## Sucrose-grown versus glucose-grown Zymomonas mobilis expressing a Caulobacter β-glucosidase: cellular proteins

Zymomonas mobilis uses sucrose by secreting a sucrase (SacC) and a levansucrase (SacB), which release glucose and fructose outside the cell. In this study, pre-growth on sucrose also allowed a ZM4 strain expressing a Caulobacter crescentus GH3 β-glucosidase to grow straight away on cellobiose. Cell pellets from sucrose-grown cultures of this strain were compared with the same strain grown on glucose.

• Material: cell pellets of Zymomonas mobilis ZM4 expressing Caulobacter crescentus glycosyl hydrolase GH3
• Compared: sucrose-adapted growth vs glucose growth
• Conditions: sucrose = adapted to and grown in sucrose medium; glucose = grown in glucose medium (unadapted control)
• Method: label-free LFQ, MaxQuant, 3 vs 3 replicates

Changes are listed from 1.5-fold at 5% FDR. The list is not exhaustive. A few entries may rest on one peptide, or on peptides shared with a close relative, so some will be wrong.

Of 1517 proteins compared, 172 were higher and 68 lower in “sucrose” than in “glucose”.

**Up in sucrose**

| gene | protein | fold | same direction in |
| --- | --- | --- | --- |
| ZMO0930 | DUF2570 domain-containing protein | 16× | 3/3 |
| sacB | Levansucrase | 16× | 3/3 |
| sacC | Extracellular sucrase | 15× | 3/3 |
| ZMO0380 | Portal protein | 15× | 3/3 |
| ZMO0399 | Peptidase S74 domain-containing protein | 13× | 3/3 |
| ZMO0383 | Uncharacterized protein | 12× | 3/3 |
| ZMO0389 | Constituent protein | 11× | 3/3 |
| ZMO1396 | Uncharacterized protein | 10× | 3/3 |
| ZMO0390 | Uncharacterized protein | 9.7× | 3/3 |
| ZMO0387 | Phage major head protein | 8.4× | 3/3 |
| ZMO1403 | Peptidase M23 | 8.3× | 3/3 |
| ZMO0252 | Major intrinsic protein | 6.4× | 3/3 |
| ZMO1372 | Short-chain dehydrogenase/reductase SDR | 6× | 3/3 |
| ZMO1344 | Aldo/keto reductase | 5.6× | 3/3 |
| ZMO0254 | Type I secretion system ATPase | 5.4× | 3/3 |
| ZMO0255 | Type I secretion membrane fusion protein, HlyD family | 4.9× | 3/3 |
| ZMO0889 | Aldose 1-epimerase | 4.8× | 3/3 |
| ZMO1754 | Aldehyde Dehydrogenase | 4.6× | 3/3 |
| ZMO1859 | Carbohydrate-selective porin OprB | 4.4× | 3/3 |
| ZMO1587 | Uncharacterized protein | 4.4× | 3/3 |
| ZMO1373 | Uncharacterized protein | 4.3× | 3/3 |
| ZMOp39x027 |  | 4.2× | 3/3 |
| ZMO0398 | Uncharacterized protein | 4.1× | 3/3 |
| ZMO0309 | Uncharacterized oxidoreductase YghA | 3.9× | 3/3 |
| ZMO0394 | Uncharacterized protein | 3.6× | 3/3 |
| ZMO0038 |  | 3.6× | 3/3 |
| ZMO0318 | Short-chain dehydrogenase/reductase SDR | 3.4× | 3/3 |
| ZMO0400 | Uncharacterized protein | 3.3× | 3/3 |
| ZMO0674 | Cupin domain-containing protein | 3.2× | 3/3 |
| ZMO0747 | DUF3617 family protein | 3.2× | 3/3 |
| ZMO1440 | Porin domain-containing protein | 3.2× | 3/3 |
| ZMO1033 | Cyclopropane-fatty-acyl-phospholipid synthase | 3× | 3/3 |
| ZMO0619 | Flagella basal body P-ring formation protein FlgA | 3× | 3/3 |
| ZMO0916 | Heavy metal transport/detoxification protein | 2.9× | 3/3 |
| ZMO1186 | Lytic transglycosylase catalytic | 2.7× | 3/3 |
| ZMO1273 | Amidohydrolase 3 | 2.7× | 3/3 |
| ZMO1334 | YceI family protein | 2.7× | 3/3 |
| ZMO0847 | Carbohydrate-selective porin OprB | 2.6× | 3/3 |
| ZMO0918 | Catalase | 2.6× | 3/3 |
| ZMO0920 | C-type lysozyme inhibitor domain-containing protein | 2.6× | 3/3 |
| ZMO1392 | DUF2141 domain-containing protein | 2.6× | 3/3 |
| ZMO0664 | Dicarboxylate transport domain-containing protein | 2.6× | 3/3 |
| adhA | Alcohol dehydrogenase 1 | 2.5× | 3/3 |
| ZMO2041 |  | 2.5× | 3/3 |
| ZMO0801 | Secretion protein HlyD family protein | 2.5× | 3/3 |
| ZMO0876 | Hopanoid biosynthesis associated membrane protein HpnM | 2.5× | 3/3 |
| ZMO0481 | Uncharacterized protein | 2.4× | 3/3 |
| ZMO1967 | beta-lactamase | 2.4× | 3/3 |
| uvrB | UvrABC system protein B | 2.4× | 3/3 |
| ZMO1655 | Antioxidant, AhpC/TSA family protein | 2.4× | 3/3 |
| ZMO1034 | Calcium-binding EF-hand-containing protein | 2.4× | 3/3 |
| ZMO1694 | TonB-dependent receptor | 2.4× | 3/3 |
| ZMO0740 | CsbD family protein | 2.3× | 3/3 |
| trpR | NAD(P)H dehydrogenase (quinone) | 2.3× | 3/3 |
| ZMOp36x018 |  | 2.3× | 3/3 |
| ZMO1779 | Antibiotic biosynthesis monooxygenase | 2.3× | 3/3 |
| ZMO0435 | 17 kDa surface antigen | 2.3× | 3/3 |
| ZMO1576 | Short-chain dehydrogenase/reductase SDR | 2.3× | 3/3 |
| ZMO0798 | RND efflux system, outer membrane lipoprotein, NodT family | 2.2× | 3/3 |
| ZMO1822 | TonB-dependent siderophore receptor | 2.2× | 3/3 |
| ZMO0800 | ABC transporter related protein | 2.2× | 3/3 |
| ZMO1773 | Aldo/keto reductase | 2.2× | 3/3 |
| ZMO1958 | Uncharacterized protein | 2.2× | 3/3 |
| ZMO0492 | Nitrogen regulatory protein P-II | 2.2× | 3/3 |
| gnl | Gluconolactonase | 2.2× | 3/3 |
| ZMO0915 | P-type Cu(+) transporter | 2.1× | 3/3 |
| ZMO1337 | Putative quercetin 2,3-dioxygenase ZMO1337 | 2.1× | 3/3 |
| ZMO1285 | Glucose-methanol-choline oxidoreductase | 2.1× | 3/3 |
| ddh | 2-hydroxyacid dehydrogenase homolog | 2.1× | 3/3 |
| ZMO1872 | DUF4230 domain-containing protein | 2.1× | 3/3 |
| ZMO1473 | Uncharacterized protein | 2× | 3/3 |
| ZMO1248 | DUF3617 family protein | 2× | 3/3 |
| ZMO0693 | OsmC family protein | 2× | 3/3 |
| sacA | Sucrose-6-phosphate hydrolase | 2× | 3/3 |
| ZMO0114 | Glutamine amidotransferase of anthranilate synthase | 2× | 3/3 |
| ZMO1892 | Lipoprotein | 2× | 3/3 |
| ZMO0479 | Peptidoglycan-binding LysM | 2× | 3/3 |
| ZMO0068 | Sel1 domain protein repeat-containing protein | 1.9× | 3/3 |
| ZMO0647 |  | 1.9× | 3/3 |
| ZMO0976 | Mutant aldo/keto reductase | 1.9× | 3/3 |
| ZMO0746 | SH3-like domain-containing protein | 1.9× | 3/3 |
| ZMO1671 | Uncharacterized protein | 1.9× | 3/3 |
| ZMOp36x044 |  | 1.9× | 3/3 |
| ZMO0805 | NLP/P60 protein | 1.9× | 3/3 |
| ZMO0197 | Penicillin-binding protein 1A | 1.9× | 3/3 |
| ZMO1424 |  | 1.9× | 3/3 |
| ZMO1787 | Uncharacterized protein | 1.9× | 3/3 |
| ZMO0113 | aminodeoxychorismate synthase | 1.9× | 3/3 |
| ZMO1801 | Integration host factor subunit beta | 1.9× | 3/3 |
| ZMO0959 |  | 1.8× | 3/3 |
| ZMO1885 | NADH:flavin oxidoreductase/NADH oxidase | 1.8× | 3/3 |
| ZMO0888 | Resolvase domain protein | 1.8× | 3/3 |
| ZMO0286 | 26 kDa periplasmic immunogenic protein | 1.8× | 3/3 |
| ZMO0573 | Glutaredoxin, GrxB family | 1.8× | 3/3 |
| ZMO0666 | DUF1318 domain-containing protein | 1.8× | 3/3 |
| ZMO0442 | HAD-superfamily hydrolase, subfamily IA, variant 3 | 1.8× | 3/3 |
| ZMO1700 | Uncharacterized protein | 1.8× | 3/3 |
| ZMO0312 | Amidohydrolase | 1.8× | 3/3 |
| ZMO1861 | 2-nitropropane dioxygenase NPD | 1.8× | 3/3 |
| ZMO0998 |  | 1.8× | 3/3 |
| ZMO1877 | Glutamine cyclotransferase | 1.7× | 3/3 |
| ZMO1780 | Antibiotic biosynthesis monooxygenase | 1.7× | 3/3 |
| ZMO1207 | Nitrilase/cyanide hydratase and apolipoprotein N-acyltransferase | 1.7× | 3/3 |
| ZMO1750 | Proteinase inhibitor I42 chagasin domain-containing protein | 1.7× | 3/3 |
| ZMO1641 | DUF4136 domain-containing protein | 1.7× | 3/3 |
| ZMO1251 | DUF3617 family protein | 1.7× | 3/3 |
| ZMO0719 | Lytic transglycosylase catalytic | 1.7× | 3/3 |
| ZMO1010 | Cytoplasmic protein | 1.7× | 3/3 |
| ZMO1133 | Carbonic anhydrase | 1.7× | 3/3 |
| glf | Glucose facilitated diffusion protein | 1.7× | 3/3 |
| ZMO0179 | fructose-bisphosphate aldolase | 1.7× | 3/3 |
| ZMO1919 | Thiol-disulfide isomerase | 1.7× | 3/3 |
| ZMOp36x027 |  | 1.7× | 3/3 |
| ZMO1612 | Toluene tolerance family protein | 1.7× | 3/3 |
| ZMO0886 | DUF192 domain-containing protein | 1.7× | 3/3 |
| ZMO0290 | DUF445 domain-containing protein | 1.7× | 3/3 |
| ZMO1387 | Two component transcriptional regulator, winged helix family | 1.7× | 3/3 |
| ZMO1593 | Peptidase M61 domain protein | 1.7× | 3/3 |
| ZMO0925 | Cold-shock DNA-binding domain protein | 1.7× | 3/3 |
| ZMO0961 | Cytochrome c class I | 1.7× | 3/3 |
| ZMO1609 | Uncharacterized protein | 1.7× | 3/3 |
| ZMO1286 | Sorbitol dehydrogenase small subunit | 1.6× | 3/3 |
| ZMO1457 | Lysosomal dipeptide transporter MFSD1 | 1.6× | 3/3 |
| ZMO0989 | Heat shock protein Hsp20 | 1.6× | 3/3 |
| ZMO0941 | NAD-dependent epimerase/dehydratase | 1.6× | 3/3 |
| ZMOp36x011 |  | 1.6× | 3/3 |
| ZMO0478 | Two component transcriptional regulator, winged helix family | 1.6× | 3/3 |
| ZMO0912 | DUF885 domain-containing protein | 1.6× | 3/3 |
| ZMO0270 | Uncharacterized protein | 1.6× | 3/3 |
| aat | Leucyl/phenylalanyl-tRNA--protein transferase | 1.6× | 3/3 |
| ZMO0722 | Endothelin-converting enzyme 1 | 1.6× | 3/3 |
| ZMO0753 | Glutaredoxin | 1.6× | 3/3 |
| ZMO0793 | Uncharacterized protein | 1.6× | 3/3 |
| ZMO1402 | Iron-sulfur cluster assembly accessory protein | 1.6× | 3/3 |
| ZMO1718 | Uncharacterized protein | 1.6× | 3/3 |
| ZMO0313 | L-2-amino-thiazoline-4-carboxylic acid hydrolase-like protein | 1.6× | 3/3 |
| ZMO1401 | Exodeoxyribonuclease III Xth | 1.6× | 3/3 |
| ZMO1047 | Phosphate-binding protein PstS | 1.6× | 3/3 |
| ZMO0115 | Probable branched-chain-amino-acid aminotransferase | 1.6× | 3/3 |
| ZMO0491 | Peptidase M24 | 1.6× | 3/3 |
| ZMO1008 | FAD linked oxidase domain protein | 1.6× | 3/3 |
| ZMO0642 | Flagellar protein FliL | 1.6× | 3/3 |
| ZMO0797 | Short-chain dehydrogenase/reductase SDR | 1.6× | 3/3 |
| ZMO2007 | DUF2155 domain-containing protein | 1.6× | 3/3 |
| ZMO1351 | Carboxymethylenebutenolidase | 1.6× | 3/3 |
| ZMO0061 | Histidine acid phosphatase | 1.6× | 3/3 |
| ZMO0482 | Fructose-1,6-bisphosphatase | 1.6× | 3/3 |
| ZMO1268 | DNA-binding MarR family transcriptional regulator | 1.6× | 3/3 |
| ZMO0021 | 4Fe-4S ferredoxin-type domain-containing protein | 1.5× | 3/3 |
| ZMO0681 | CRISPR-associated helicase Cas3 family | 1.5× | 3/3 |
| ZMO0233 | SnoaL-like domain-containing protein | 1.5× | 3/3 |
| ZMO1196 | Major facilitator superfamily MFS_1 | 1.5× | 3/3 |
| ZMO1682 | Aminotransferase | 1.5× | 3/3 |
| ZMO1673 | Aldo/keto reductase | 1.5× | 3/3 |
| ZMO1181 | N-formylglutamate amidohydrolase | 1.5× | 3/3 |
| ZMO1776 | Aminopeptidase | 1.5× | 3/3 |
| mscL | Large-conductance mechanosensitive channel | 1.5× | 3/3 |
| ZMO2005 | ATP synthase protein I | 1.5× | 3/3 |
| ZMO1844 | Oxidoreductase domain protein | 1.5× | 3/3 |
| ZMO1113 | FAD-dependent pyridine nucleotide-disulfide oxidoreductase | 1.5× | 3/3 |
| ZMO1806 | Acetyltransferase | 1.5× | 3/3 |
| ZMO1254 | Redoxin domain protein | 1.5× | 3/3 |

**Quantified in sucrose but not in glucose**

| id | protein name | replicates detected |
| --- | --- | --- |
| ZMO1382 | Aminotransferase class-III | 3/3 |
| ZMO0378 | Uncharacterized protein | 3/3 |
| ZMO1243 | Uncharacterized protein ZMO1243 | 3/3 |
| ZMOp36x008 |  | 3/3 |
| ZMO0253 | Type I secretion outer membrane protein, TolC family | 3/3 |
| ZMO0395 | Uncharacterized protein | 3/3 |
| ZMO0932 | Secretion activator protein | 3/3 |
| ZMOp36x006 |  | 3/3 |
| ZMO0379 | Phage terminase, large subunit, PBSX family | 3/3 |
| ZMO0393 | Uncharacterized protein | 3/3 |

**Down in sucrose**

| id | description | fold | same direction in |
| --- | --- | --- | --- |
| ZMO0868 | Hopene-associated glycosyltransferase HpnB | 3.6× | 3/3 |
| ZMO0500 | AcrB/AcrD/AcrF family protein | 2.7× | 3/3 |
| ZMO0894 | NERD domain protein | 2.5× | 3/3 |
| ZMO1633 | DUF2628 domain-containing protein | 2.5× | 3/3 |
| ZMO0110 | Glycosyl transferase family 2 | 2.2× | 3/3 |
| ZMO1417 | DEAD/DEAH box helicase domain protein | 2.2× | 3/3 |
| ZMO1020 | ornithine decarboxylase | 2.2× | 2/2 |
| ZMO0784 |  | 2.1× | 3/3 |
| ZMO0631 | Sigma54 specific transcriptional regulator, Fis family | 2× | 3/3 |
| ZMO0737 |  | 2× | 3/3 |
| ZMOp36x031 |  | 2× | 3/3 |
| rimP | Ribosome maturation factor RimP | 2× | 3/3 |
| ZMO1283 | Transcriptional regulator, LacI family | 1.9× | 3/3 |
| ZMO0636 | Flagellar assembly protein FliH | 1.9× | 3/3 |
| ZMO0604 | Flagellin domain protein | 1.9× | 3/3 |
| ZMO0190 | Transcriptional regulator, RpiR family | 1.8× | 3/3 |
| rpmD | Large ribosomal subunit protein uL30 | 1.8× | 3/3 |
| ZMO2003 |  | 1.8× | 3/3 |
| ZMO1507 |  | 1.8× | 3/3 |
| ZMO0637 | Flagellum-specific ATP synthase | 1.8× | 3/3 |
| rpsO | Small ribosomal subunit protein uS15 | 1.8× | 3/3 |
| ZMO0568 | Succinate dehydrogenase hydrophobic membrane anchor subunit | 1.8× | 3/3 |
| ZMO1413 | Ribosomal-protein-alanine acetyltransferase | 1.8× | 3/3 |
| ZMO1898 | Sec translocon accessory complex subunit YajC | 1.8× | 3/3 |
| ZMO1231 | Single-stranded-DNA-specific exonuclease RecJ | 1.8× | 3/3 |
| ZMOp33x003 |  | 1.7× | 3/3 |
| ZMO1170 | Antibiotic biosynthesis monooxygenase | 1.7× | 3/3 |
| ZMO0506 | Class I peptide chain release factor | 1.7× | 3/3 |
| ZMO0652 | Flagellar secretion chaperone FliS | 1.7× | 3/3 |
| def | Peptide deformylase | 1.7× | 3/3 |
| ZMO0639 | Uncharacterized protein | 1.7× | 3/3 |
| ZMO0963 | Transcriptional regulator, TetR family | 1.7× | 3/3 |
| ZMO1317 | Thymidylate kinase | 1.7× | 3/3 |
| ZMO0325 | Beta-barrel assembly complex subunit BamF | 1.7× | 3/3 |
| ZMO0610 | Flagellar basal-body rod protein FlgF | 1.7× | 3/3 |
| ZMOp33x031 |  | 1.7× | 3/3 |
| ZMO0084 | CheX protein | 1.7× | 3/3 |
| ZMO0221 | Transcriptional regulator, CarD family | 1.7× | 3/3 |
| ZMO0456 | Ferredoxin | 1.7× | 2/2 |
| ZMOp36x028 |  | 1.7× | 3/3 |
| ZMO1510 |  | 1.6× | 3/3 |
| ZMO2012 | Carrier domain-containing protein | 1.6× | 3/3 |
| rplJ | Large ribosomal subunit protein uL10 | 1.6× | 3/3 |
| ZMO0698 | Uncharacterized protein | 1.6× | 3/3 |
| ZMO1842 | FAD:protein FMN transferase | 1.6× | 3/3 |
| atpH | ATP synthase subunit delta | 1.6× | 3/3 |
| ZMO0622 | Uncharacterized protein | 1.6× | 3/3 |
| aroK | Shikimate kinase | 1.6× | 3/3 |
| rplE | Large ribosomal subunit protein uL5 | 1.6× | 3/3 |
| ZMO1699 | Exodeoxyribonuclease III Xth | 1.6× | 3/3 |
| ZMO1729 | DUF2794 domain-containing protein | 1.6× | 2/2 |
| ZMO1648 | Type-5 uracil-DNA glycosylase | 1.6× | 3/3 |
| ZMOp32x021 |  | 1.6× | 3/3 |
| ZMO1287 | Glycosyl transferase group 1 | 1.6× | 3/3 |
| ZMO1554 | Ribosomal RNA small subunit methyltransferase E | 1.6× | 3/3 |
| ZMOp36x040 |  | 1.6× | 3/3 |
| purQ | Phosphoribosylformylglycinamidine synthase subunit PurQ | 1.5× | 3/3 |
| ZMO0445 | SGNH hydrolase-type esterase domain-containing protein | 1.5× | 3/3 |
| hisE | Phosphoribosyl-ATP pyrophosphatase | 1.5× | 3/3 |
| ZMO1420 |  | 1.5× | 3/3 |
| ZMO0036 | DUF1491 family protein | 1.5× | 3/3 |
| ZMOp33x006 |  | 1.5× | 3/3 |
| ZMO0634 | Flagellar M-ring protein FliF | 1.5× | 3/3 |
| ZMO1570 | Formate acetyltransferase | 1.5× | 3/3 |
| ZMO0809 | UPF0235 protein ZMO0809 | 1.5× | 3/3 |
| rplT | Large ribosomal subunit protein bL20 | 1.5× | 3/3 |
| engB | GTP-binding protein EngB | 1.5× | 3/3 |
| ZMO0116 | Transcriptional regulator, BadM/Rrf2 family | 1.5× | 3/3 |

SacB and SacC rise about 15-fold. Alongside them rise many proteins from the ZMO0378–ZMO0400 region, which include a portal protein, a phage major head protein and a large terminase subunit, pointing to induction of a prophage. The type I secretion ATPase, HlyD-family membrane fusion protein and TolC-family outer membrane protein (ZMO0253–0255) and the OprB carbohydrate porin also increase, while several flagellar proteins decrease.